Peptidyl-prolyl cis-trans isomerase FKBP4 (Fkbp4) in Mus musculus [P30416] (entries 1 to 255 of 510)

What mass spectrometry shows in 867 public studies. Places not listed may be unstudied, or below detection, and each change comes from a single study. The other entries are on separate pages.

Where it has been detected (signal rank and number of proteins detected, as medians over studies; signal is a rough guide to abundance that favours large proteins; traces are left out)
  E0771 cells [rank 58 of 6000 (1 study)]
  B16-F10 cells [rank 65 of 7400 (1 study)]
  ML-1 cells [rank 64 of 7000 (1 study)]
  posterior presomitic mesoderm [rank 78 of 7400 (1 study)]
  retinal progenitor cells [rank 68 of 4700 (1 study)]
  B16 cells [rank 79 of 5600 (1 study)]
  pancreatic cancer organoids [rank 76 of 5100 (1 study)]
  cancer-associated fibroblasts [rank 79 of 5500 (1 study)]
  N9 microglia [rank 86 of 6300 (1 study)]
  somites [rank 97 of 7500 (1 study)]
  embryo head [rank 97 of 7400 (1 study)]
  blood progenitor cells [rank 100 of 8300 (1 study)]
  anterior presomitic mesoderm [rank 100 of 7500 (1 study)]
  head [rank 99 of 5800 (1 study)]
  neocortex [rank 100 of 5100 (1 study)]
  MH22a cells [rank 110 of 6300 (1 study)]
  spermatogonia [rank 110 of 5900 (2 studies, 47 to 170)]
  neuroblastoma tumor [rank 150 of 8200 (2 studies, 130 to 160)]
  gastruloids [rank 120 of 5000 (1 study)]
  lung adenocarcinoma cells [rank 130 of 5500 (1 study)]
  testis [rank 130 of 4800 (10 studies, middle half 110 to 240)]
  embryo [rank 140 of 5400 (2 studies, 120 to 160)]
  spermatocytes [rank 160 of 7000 (1 study)]
  LLC cells [rank 140 of 5500 (1 study)]
  pancreatic epithelial cells [rank 150 of 5400 (1 study)]
  Hoxb8-FL cells [rank 110 of 2600 (1 study)]
  embryonic stem cells [rank 150 of 4900 (26 studies, middle half 66 to 250)]
  lung tumor [rank 150 of 5000 (2 studies, 110 to 200)]
  preCFU-E bone marrow progenitors [rank 140 of 4400 (1 study)]
  CGR8 cells [rank 170 of 6000 (1 study)]
  cortical neurons (Mus musculus with West Nile virus) [rank 160 of 4800 (1 study)]
  spinal cord neural stem cells [rank 170 of 5400 (1 study)]
  pluripotent stem cells [rank 190 of 7000 (1 study)]
  lymph node T cells [rank 190 of 7000 (1 study)]
  muscle satellite cells [rank 120 of 2700 (1 study)]
  NSC-34 cells [rank 190 of 6300 (1 study)]
  bone marrow inflammatory monocytes [rank 200 of 6700 (1 study)]
  round spermatids [rank 200 of 6100 (2 studies, 180 to 220)]
  Ba/F3 cells [rank 180 of 4900 (3 studies, 130 to 190)]
  MutuDC cells [rank 220 of 6400 (1 study)]
  MPC3 cells [rank 140 of 2500 (1 study)]
  LM3 cells [rank 220 of 5800 (1 study)]
  blastocyst [rank 190 of 4200 (5 studies, 110 to 270)]
  hepatoma cells [rank 280 of 8600 (1 study)]
  small cell lung cancer cells [rank 230 of 5700 (1 study)]
  kidney medullary cells [rank 200 of 4200 (1 study)]
  spinal cord stem cell cultures [rank 220 of 4900 (1 study)]
  BMA3.1A7 cells [rank 240 of 5500 (1 study)]
  neural progenitor cells [rank 150 of 2400 (3 studies, 79 to 200)]
  MIN6 cells [rank 240 of 5600 (2 studies, 78 to 400)]
  tail tendon [rank 160 of 2300 (1 study)]
  lens [rank 180 of 3100 (2 studies)]
  preMegE bone marrow progenitors [rank 210 of 4200 (1 study)]
  Pfa1 cells [rank 210 of 4100 (1 study)]
  colon (Mus musculus with Citrobacter rodentium) [rank 230 of 4700 (1 study)]
  RAW264.7 cells (Mus musculus with Streptococcus suis) [rank 180 of 2800 (1 study)]
  activated CD4+ T cells [rank 230 of 4600 (2 studies, 160 to 300)]
  activated splenocytes [rank 240 of 5000 (1 study)]
  Neuro-2a cells [rank 260 of 5200 (4 studies, 170 to 320)]
  mini-oocytes [rank 280 of 6000 (1 study)]
  CLU177 cells [rank 240 of 4100 (1 study)]
  J774A.1 cells [rank 290 of 5900 (1 study)]
  lung tumor-derived cells [rank 160 of 1800 (1 study)]
  IMG microglial cells [rank 350 of 7700 (2 studies, 320 to 380)]
  thymus [rank 360 of 7800 (3 studies, 96 to 510)]
  intestinal organoids [rank 270 of 4600 (3 studies, 260 to 290)]
  activated B cells [rank 360 of 7800 (2 studies, 340 to 380)]
  mIMCD-3 cells [rank 290 of 5100 (2 studies, 200 to 390)]
  colonic mucus [rank 160 of 1500 (1 study)]
  CT26 cells [rank 190 of 2100 (1 study)]
  neural stem cells [rank 250 of 3600 (4 studies, 51 to 280)]
  cytotoxic T cells [rank 340 of 6600 (5 studies, 290 to 430)]
  NIH-3T3 cells [rank 270 of 4300 (9 studies, middle half 190 to 290)]
  pancreatic beta cells [rank 220 of 2700 (2 studies, 180 to 250)]
  KPK cells [rank 260 of 3700 (1 study)]
  cone photoreceptors [rank 140 of 1100 (1 study)]
  B cells [rank 340 of 6000 (3 studies, 260 to 550)]
  LSK hematopoietic stem and progenitor cells [rank 170 of 1500 (1 study)]
  ovary [rank 370 of 6900 (2 studies, 220 to 510)]
  bone marrow pro/pre-B cells [rank 290 of 4200 (1 study)]
  dorsal root ganglion macrophages [rank 200 of 1900 (1 study)]
  pancreatic cancer cells [rank 390 of 7100 (1 study)]
  peripheral nerve [rank 250 of 2900 (1 study)]
  tenocytes [rank 360 of 6200 (1 study)]
  naive CD8+ T cells [rank 320 of 4700 (2 studies, 270 to 380)]
  hepatocellular carcinoma tumor [rank 160 of 1100 (1 study)]
  immortalized bone marrow-derived macrophages [rank 320 of 4400 (5 studies, 250 to 490)]
  pre-B cells [rank 260 of 3000 (2 studies, 160 to 360)]
  late 2-cell embryo [rank 350 of 5200 (2 studies, 330 to 370)]
  alveolar type 2 cells [rank 300 of 3700 (1 study)]
  fibroblasts [rank 390 of 6400 (2 studies, 320 to 460)]
  Hoxb8 progenitor cells [rank 340 of 4800 (1 study)]
  embryonic cerebral cortex [rank 390 of 6200 (2 studies, 290 to 500)]
  naive CD4+ T cells [rank 300 of 3500 (4 studies, 210 to 490)]
  small intestine [rank 370 of 5200 (3 studies, 270 to 930)]
  distal colon [rank 400 of 6000 (1 study)]
  hematopoietic stem cells [rank 200 of 1500 (3 studies, 120 to 450)]
  MEF cells [rank 370 of 5100 (1 study)]
  iKras PDAC cells [rank 370 of 5100 (1 study)]
  AML12 cells [rank 330 of 4100 (3 studies, 140 to 440)]
  RAW264.7 cells [rank 330 of 3800 (6 studies, 88 to 690)]
  proximal colon [rank 410 of 5900 (1 study)]
  RIL-175 cells [rank 230 of 1900 (1 study)]
  CD4+ T cells [rank 420 of 6100 (9 studies, middle half 360 to 540)]
  leukemia stem cells [rank 420 of 6100 (2 studies, 240 to 600)]
  BV-2 cells [rank 420 of 6000 (5 studies, 220 to 600)]
  hematopoietic progenitor cells [rank 440 of 6600 (1 study)]
  late 1-cell embryo [rank 400 of 5200 (2 studies, 370 to 420)]
  midbrain [rank 390 of 5100 (1 study)]
  Hepa 1-6 cells [rank 430 of 6100 (2 studies, 240 to 620)]
  GT1-7 cells [rank 340 of 3700 (1 study)]
  cardiac outflow tract [rank 450 of 6200 (1 study)]
  skin fibroblasts [rank 420 of 5400 (1 study)]
  cortical neurons [rank 400 of 4900 (9 studies, middle half 260 to 560)]
  CD8+ T cells [rank 460 of 6500 (15 studies, middle half 290 to 610)]
  spleen B cells [rank 440 of 5900 (2 studies, 360 to 520)]
  diaphragm [rank 450 of 6100 (1 study)]
  dorsal root ganglion [rank 520 of 7900 (3 studies, 360 to 540)]
  T cells [rank 420 of 5100 (4 studies, 81 to 890)]
  T-cell blasts [rank 380 of 4100 (1 study)]
  bone marrow monocytes [rank 380 of 4100 (1 study)]
  cultured hippocampal neurons [rank 400 of 4400 (1 study)]
  cortico-hippocampal neurons [rank 370 of 3800 (1 study)]
  spleen T cells [rank 350 of 3300 (1 study)]
  lineage-negative bone marrow cells [rank 380 of 4000 (1 study)]
  Paneth cells [rank 410 of 4600 (1 study)]
  C2C12 cells [rank 480 of 6100 (2 studies, 380 to 570)]
  fetal liver HSPCs [rank 380 of 3800 (1 study)]
  primary neurons [rank 440 of 5000 (2 studies, 380 to 490)]
  rod photoreceptors [rank 200 of 1100 (1 study)]
  full-grown oocytes [rank 350 of 3200 (2 studies, 210 to 480)]
  colon crypt stem cells [rank 250 of 1600 (1 study)]
  cecum [rank 410 of 4200 (1 study)]
  cortical thymic epithelial cells [rank 340 of 2900 (1 study)]
  retina [rank 350 of 3000 (16 studies, middle half 260 to 440)]
  osteoclasts [rank 370 of 3400 (1 study)]
  MII oocytes [rank 460 of 5200 (3 studies, 330 to 460)]
  colon epithelial cells [rank 440 of 4700 (5 studies, 370 to 1100)]
  AML cells [rank 480 of 5600 (1 study)]
  glomeruli [rank 640 of 9700 (1 study)]
  immortalized macrophages [rank 380 of 3400 (2 studies, 230 to 520)]
  neural retina [rank 510 of 6200 (2 studies, 340 to 690)]
  intestine [rank 510 of 6000 (4 studies, 240 to 1600)]
  morula [rank 330 of 2400 (4 studies, 240 to 390)]
  submandibular gland [rank 410 of 3900 (1 study)]
  Paneth cells (Mus musculus with Salmonella enterica) [rank 450 of 4600 (1 study)]
  primary myoblasts [rank 480 of 5000 (2 studies, 400 to 550)]
  germinal vesicle oocytes [rank 410 of 3800 (2 studies, 400 to 420)]
  cortical cultures (Mus musculus with Human alphaherpesvirus 1) [rank 430 of 4100 (1 study)]
  jejunum [rank 470 of 4500 (4 studies, 320 to 620)]
  Th2 cells [rank 600 of 7200 (2 studies, 200 to 1000)]
  embryonic fibroblasts [rank 500 of 4800 (26 studies, middle half 290 to 780)]
  pancreatic islets [rank 540 of 5500 (7 studies, 170 to 720)]
  inhibitory forebrain neurons [rank 450 of 3800 (1 study)]
  8-cell embryo [rank 320 of 1900 (4 studies, 210 to 400)]
  large intestine [rank 650 of 7300 (1 study)]
  left atrium [rank 560 of 5300 (2 studies, 540 to 570)]
  NCU10K cells [rank 460 of 3600 (1 study)]
  oocytes [rank 360 of 2000 (7 studies, 120 to 870)]
  cortical cultures [rank 410 of 2700 (2 studies, 270 to 540)]
  colon absorptive progenitor cells [rank 320 of 1600 (1 study)]
  right atrium [rank 580 of 5500 (2 studies, 570 to 600)]
  spleen [rank 620 of 6100 (13 studies, middle half 460 to 770)]
  Pfa1 embryonic fibroblasts [rank 350 of 1900 (1 study)]
  mammary tumor cells [rank 420 of 2800 (2 studies, 200 to 650)]
  muscle stem cells [rank 620 of 5900 (2 studies, 460 to 770)]
  Y1 cells [rank 470 of 3400 (1 study)]
  natural killer cells [rank 550 of 4600 (2 studies, 480 to 620)]
  peritoneal exudate cells [rank 570 of 4700 (1 study)]
  lung fibroblasts [rank 690 of 7100 (1 study)]
  sublingual gland [rank 520 of 3900 (1 study)]
  small intestine epithelium [rank 550 of 4200 (2 studies, 410 to 680)]
  reprogrammed hepatocytes [rank 520 of 3800 (1 study)]
  blood basophils [rank 510 of 3700 (1 study)]
  gastric epithelial cells [rank 560 of 4400 (1 study)]
  induced regulatory T cells [rank 520 of 3800 (1 study)]
  4-cell embryo [rank 360 of 1700 (4 studies, 190 to 420)]
  forearm bone [rank 690 of 6400 (1 study)]
  colon [rank 520 of 3300 (12 studies, middle half 440 to 710)]
  peritoneal mast cells [rank 630 of 4700 (1 study)]
  Th17 cells [rank 620 of 4600 (2 studies, 400 to 840)]
  pelvis [rank 740 of 6100 (1 study)]
  stomach [rank 840 of 7700 (3 studies, 650 to 980)]
  podocytes [rank 720 of 5500 (2 studies, 570 to 860)]
  1-cell embryo [rank 440 of 2000 (2 studies, 420 to 450)]
  oocytes and preimplantation embryos [rank 510 of 2600 (1 study)]
  kidney glomerulus [rank 940 of 8800 (1 study)]
  2-cell embryo [rank 430 of 1800 (2 studies, 420 to 440)]
  kidney [rank 730 of 5100 (27 studies, middle half 570 to 860)]
  pancreas [rank 720 of 4800 (4 studies, 460 to 1000)]
  ventral tegmental area [rank 590 of 3200 (1 study)]
  calvaria [rank 700 of 4600 (1 study)]
  brain endothelial cells [rank 640 of 3700 (6 studies, 380 to 1600)]
  cortical astrocytes [rank 650 of 3900 (2 studies, 580 to 720)]
  preosteoclasts [rank 780 of 5600 (1 study)]
  heart left ventricle [rank 530 of 2500 (8 studies, middle half 460 to 680)]
  thalamus [rank 760 of 5200 (2 studies, 480 to 1000)]
  cerebellum [rank 640 of 3500 (12 studies, middle half 560 to 900)]
  colon enterocytes [rank 420 of 1500 (1 study)]
  cardiomyocytes [rank 460 of 1800 (3 studies, 380 to 1000)]
  KP-1 cells [rank 650 of 3600 (1 study)]
  olfactory bulb [rank 650 of 3600 (3 studies, 470 to 730)]
  abscess interface (Mus musculus with Staphylococcus aureus) [rank 510 of 2200 (1 study)]
  forebrain [rank 740 of 4700 (2 studies, 570 to 920)]
  cochlea [rank 390 of 1300 (1 study)]
  activated T cells [rank 520 of 2300 (1 study)]
  prefrontal cortex [rank 820 of 5600 (4 studies, 690 to 1100)]
  peritoneal macrophages [rank 910 of 6800 (1 study)]
  colon secretory progenitor cells [rank 370 of 1100 (1 study)]
  metaphase II oocytes [rank 450 of 1600 (1 study)]
  glomerular endothelial cells [rank 710 of 4000 (1 study)]
  femur [rank 690 of 3700 (2 studies, 680 to 700)]
  ileum [rank 450 of 1600 (3 studies, 330 to 510)]
  bone marrow neutrophils [rank 700 of 3700 (4 studies, 330 to 1300)]
  cultured microglia [rank 960 of 7000 (1 study)]
  intestinal epithelial cells [rank 980 of 7300 (1 study)]
  brainstem [rank 820 of 5000 (2 studies, 650 to 1000)]
  colon tuft cells [rank 340 of 830 (1 study)]
  C2C12 myoblasts [rank 480 of 1700 (1 study)]
  prostate [rank 650 of 3100 (2 studies, 560 to 740)]
  granulosa cells [rank 670 of 3200 (1 study)]
  TtT/GF cells [rank 520 of 2000 (1 study)]
  left ventricle [rank 810 of 4700 (6 studies, 410 to 930)]
  right ventricle [rank 830 of 4800 (4 studies, 540 to 950)]
  lung [rank 850 of 5000 (21 studies, middle half 550 to 1000)]
  kidney tubules [rank 940 of 6100 (2 studies, 910 to 970)]
  bone marrow stromal cells [rank 340 of 800 (1 study)]
  thoracic aorta [rank 1100 of 7900 (1 study)]
  epididymal white adipose tissue [rank 900 of 5500 (4 studies, 570 to 2100)]
  bone marrow [rank 820 of 4400 (4 studies, 470 to 890)]
  bEnd.3 cells [rank 900 of 5300 (2 studies, 770 to 1000)]
  liver [rank 830 of 4500 (93 studies, middle half 520 to 1000)]
  EpH4 cells [rank 530 of 1800 (1 study)]
  heart [rank 770 of 3600 (33 studies, middle half 570 to 950)]
  cortical projection neurons [rank 490 of 1400 (1 study)]
  type II pneumocytes [rank 520 of 1600 (1 study)]
  liver sinusoidal endothelial cells [rank 1100 of 6500 (1 study)]
  lens fiber cells [rank 640 of 2300 (1 study)]
  extensor digitorum longus muscle [rank 800 of 3400 (2 studies, 510 to 1100)]
  lymph node fibroblastic reticular cells [rank 730 of 2800 (1 study)]
  reticulocytes [rank 640 of 2000 (1 study)]
  striatum [rank 1000 of 5400 (8 studies, middle half 610 to 1300)]
  forebrain excitatory neurons [rank 980 of 4700 (1 study)]
  blood myeloid cells [rank 1100 of 6000 (1 study)]
  hippocampal neurons [rank 1200 of 7300 (2 studies, 940 to 1500)]
  sciatic nerve [rank 1100 of 5500 (6 studies, 290 to 1500)]
  back skin [rank 870 of 3600 (1 study)]
  hypothalamus [rank 910 of 3900 (9 studies, middle half 640 to 1000)]
  muscle [rank 860 of 3500 (2 studies, 750 to 970)]
  cardiac endothelial cells [rank 680 of 2100 (1 study)]
  Purkinje cells [rank 760 of 2600 (1 study)]
  γδT17 cells [rank 1200 of 6100 (1 study)]
  microglia [rank 1100 of 6000 (9 studies, middle half 890 to 1300)]
  sperm [rank 970 of 4200 (3 studies, 580 to 1500)]
  lacrimal gland [rank 570 of 1500 (1 study)]